== NLRC5 – Protein NLRC5, Homo sapiens ==

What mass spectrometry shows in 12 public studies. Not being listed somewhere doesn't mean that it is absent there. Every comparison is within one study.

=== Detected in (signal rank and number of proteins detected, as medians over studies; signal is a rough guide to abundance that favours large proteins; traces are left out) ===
skull bone marrow: no. 980 of 4300 (1 study)
pelvis bone marrow: no. 1300 of 5500 (1 study)
vertebra: no. 2100 of 5700 (1 study)
skull: no. 2000 of 5100 (1 study)
pelvis: no. 2400 of 5400 (1 study)
vertebra bone marrow: no. 3300 of 5400 (1 study)
RC-K8 cells: no. 4300 of 7800 (1 study)
OCI-Ly1 cells: no. 5400 of 7900 (1 study)

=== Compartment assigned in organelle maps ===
cytosol: NCI-H2009 cells

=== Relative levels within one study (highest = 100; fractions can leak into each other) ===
CCRF-SB cells 100, SUP-B15 cells 85, COG-LL-356h cells 73, 380 cells 64, down to HPB-ALL cells 19

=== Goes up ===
human A549 lung epithelial cells carrying an ISG15-promoter Renilla reporter (AIR cells); wild-type IFN-beta 10x vs mock: quantified only in WT IFNb 10x (n=3)
human A549 lung epithelial cells carrying an ISG15-promoter Renilla reporter (AIR cells); IFN-beta deltaS13 1x vs mock: quantified only in dS13 IFNb 1x (n=3)
human A549 lung epithelial cells carrying an ISG15-promoter Renilla reporter (AIR cells); IFN-beta deltaS13 10x vs mock: quantified only in dS13 IFNb 10x (n=3)
primary B cells isolated from human peripheral blood and cultured; EBV infection (2 days) vs uninfected: 1.5× (n=3)
cultured human brain endothelial cells; interferon gamma vs untreated: quantified only in Brain IFNγ (n=3)
cultured human cardiac endothelial cells; interferon gamma vs untreated: quantified only in Cardiac IFNγ (n=3)
colorectal cancer patient-derived organoid cells expanded in culture; interferon gamma (600 ng/ml, 48 h) vs DMSO vehicle control: 11× (n=3)
human NCI-H1944 lung adenocarcinoma cells; IFN-γ (24 h) vs no IFN-γ, both with negative control siRNA: 2.3× (n=3)
human NCI-H1944 lung adenocarcinoma cells; IFN-γ (48 h) vs no IFN-γ, both with negative control siRNA: 2.1× (n=3)
human NCI-H1944 lung adenocarcinoma cells; IFN-γ (24 h) vs no IFN-γ, both with PTP4A1 siRNA: 2× (n=3)
human NCI-H1944 lung adenocarcinoma cells; IFN-γ (48 h) vs no IFN-γ, both with PTP4A1 siRNA: 1.9× (n=3)

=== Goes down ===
human A549 cells; influenza A virus infection (18 h) vs mock: 1.7× (n=3)
brain tissue from human donors; c9+FTLD-TDP vs healthy control: 1.9× (n=10)
PMA-differentiated human THP-1 macrophages; MVA infection (12 h) vs mock-infected (12 h): 1.5× (n=2)